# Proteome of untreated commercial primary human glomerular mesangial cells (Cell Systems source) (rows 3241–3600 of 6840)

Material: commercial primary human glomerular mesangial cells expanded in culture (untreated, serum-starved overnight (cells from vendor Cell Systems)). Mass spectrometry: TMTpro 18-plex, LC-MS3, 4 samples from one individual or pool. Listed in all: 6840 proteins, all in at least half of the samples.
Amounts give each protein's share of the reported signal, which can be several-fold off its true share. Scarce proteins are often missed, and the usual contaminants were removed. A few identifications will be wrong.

gene	abundance (ppm)
PATL1	64
KCNAB2	64
ACY1	64
AP1S1	64
TUT4	64
UBA5	64
PTRHD1	64
QSOX2	64
MACROD1	64
LSM12	64
FAM107B	64
PPM1B	64
STK24	64
CPNE2	64
MAP2K3	64
AIDA	64
ASAP2	63
OCIAD1	63
SNRPB2	63
DNTTIP2	63
PWP2	63
LZIC	63
BGN	63
ADAMTS2	63
TRAPPC13	63
SNRNP40	63
MCMBP	63
XXYLT1	63
EVI5L	63
AKR7A2	63
STK25	63
ANKZF1	63
APBB1IP	63
SIPA1L3	63
UPP1	63
MDP1	63
SEPHS1	63
TMEM33	63
NEU1	63
USP4	63
MANBA	63
DR1	62
FTSJ3	62
GOSR1	62
SLC35B2	62
MAP4K3	62
L1CAM	62
TCEAL4	62
CENPB	62
PPOX	62
FUCA1	62
HDAC6	62
COMMD6	62
ZBTB8OS	62
TLE4	62
EMSY	62
RBPJ	62
EIF2B2	62
HSPA4L	62
NAGA	62
PSMB9	62
PCCB	62
NDC80	62
CCM2	62
ARMCX2	62
CSTF2	62
RASA2	62
SOWAHC	62
DENR	62
PHIP	62
L3HYPDH	62
BSDC1	61
MICALL2	61
POGLUT2	61
RPUSD2	61
MAK16	61
INTS8	61
PPIE	61
RP2	61
RB1CC1	61
FABP5	61
ZNF207	61
ARAP1	61
LYN	61
AKAP10	61
EEF2K	61
USP19	61
TBL1XR1	61
SLC25A5	61
NUBP1	61
DAAM1	61
PLCD1	61
LIG4	61
H1-5	61
WDR4	61
GUK1	60
PRKACA	60
GCLM	60
ANKHD1	60
EARS2	60
INPP4A	60
STX12	60
CAPZA2	60
SLC44A1	60
APLP2	60
CNST	60
SLC4A1AP	60
MTMR14	60
EIF6	60
SLIRP	60
TAX1BP3	60
SH3PXD2A	60
ASPSCR1	60
SEPTIN5	60
ERI3	60
NACA	60
SAP18	60
MCUR1	60
C18orf32	60
RAD21	60
ATP5ME	60
CEP97	60
NAP1L1	60
CHMP5	60
CASP3	60
LRCH1	60
TRIM47	60
TRAPPC4	60
EFEMP2	60
CDC40	60
PGM2L1	60
DIDO1	60
NID1	59
NGDN	59
LARP4	59
FAHD2A	59
PTPRF	59
TCIRG1	59
DDT	59
TEAD1	59
KRR1	59
ADPGK	59
NISCH	59
CRELD2	59
ATAD1	59
CPZ	59
MRAS	59
OSBPL2	59
CPSF6	59
ATR	59
TSEN34	59
FBXW11	59
AVEN	59
QPRT	59
TCEA1	59
TARS2	59
PTPRM	59
NDUFS4	59
UBE2E1	59
SESTD1	59
ATG3	59
LRCH2	59
NOC3L	59
HLCS	59
AFTPH	59
BAG1	58
CAMSAP1	58
PSTPIP2	58
NVL	58
SH3GLB2	58
MAD2L1	58
POLR3A	58
CRK	58
ALG12	58
RABL6	58
DYRK1A	58
NUDT12	58
RNMT	58
DPP8	58
ACSS3	58
SUMO3	58
MAIP1	58
MLH1	58
ETV6	58
ME2	58
PFN2	58
C19orf53	58
RBM3	58
CEP41	58
H1-3	58
DHRSX	58
RASA4B	58
ABCD1	58
NUMBL	58
PXDC1	58
NDUFAF1	58
MRPL41	58
SLC39A7	58
AK5	57
OTUD4	57
TSC1	57
NOTCH3	57
CCNH	57
PSME3IP1	57
MAPRE3	57
GLRX	57
UVRAG	57
ZCCHC3	57
RIN3	57
TXNIP	57
LPCAT3	57
CCDC91	57
WDR81	57
KIF4A	57
CTSF	57
SPATS2	57
IPO8	57
NDUFS8	57
GPR107	57
ANGPT1	57
ACAA1	57
ZMYND8	57
POLR1E	57
SMARCD2	57
USP25	57
DCTN5	57
OSTF1	57
NCK1	57
GNB4	57
PUS1	57
MTMR10	57
MT-CO2	57
COPZ2	57
C1RL	57
ARHGAP31	57
EEFSEC	57
KIAA2013	57
PARD3B	57
IFRD1	56
PYCR3	56
SRSF7	56
NME7	56
ATE1	56
GALT	56
GPT2	56
WDSUB1	56
SH3BP1	56
SPG21	56
NPHP3	56
MAN2C1	56
APOOL	56
PAM16	56
RINT1	56
MYEF2	56
DIABLO	56
RIPOR2	56
LYPLAL1	56
ZFAND5	56
PLSCR4	56
POLR2C	56
POLR2L	56
ERCC4	56
ARB2A	56
WDR19	56
MSTO1	56
NOL10	56
MAPK8	56
CYBRD1	56
RSL1D1	56
SGCB	56
GGCX	55
VRK1	55
SMTN	55
MRPS7	55
TBX3	55
BCR	55
UBAP1	55
BUD31	55
STK39	55
UBXN6	55
ARHGEF6	55
RIMOC1	55
CD9	55
XPO4	55
NAAA	55
TRIM16	55
PAXBP1	55
NDUFS6	55
TRUB1	55
PLPP1	55
KEAP1	55
PHF2	55
SPG11	55
IRF2BP2	55
MCEE	55
TBRG4	55
STK38L	55
DCAF8	55
TIMM13	55
BLOC1S5	55
ZSWIM8	55
SDC4	55
SLC30A1	55
PARG	55
ZC3HC1	55
ELP3	54
CTPS2	54
PPP3R1	54
GLA	54
CDC16	54
SRR	54
NAB2	54
TIMM50	54
EMC4	54
PLCB4	54
EXOSC5	54
TMX4	54
TIMP1	54
SLC25A10	54
P3H2	54
PIN4	54
MGAT1	54
PIR	54
RUFY2	54
RGL2	54
UQCRB	54
BCL10	54
SMAP1	54
PLSCR1	54
DYNLT3	54
BABAM2	54
DDI2	54
MED14	54
HSPB8	54
DHCR7	54
ATP1B1	54
ALS2	54
PHF5A	54
GFPT2	54
TSPAN9	53
MTCL2	53
IFT74	53
SERPINB9	53
MARK3	53
SLC25A20	53
STEEP1	53
COG8	53
PPIL4	53
POSTN	53
MAP2K1	53
NIF3L1	53
UBE2I	53
COL4A1	53
MROH1	53
POLR1B	53
CCDC9	53
SZRD1	53
IRF3	53
PPP1R13L	53
FASTKD5	53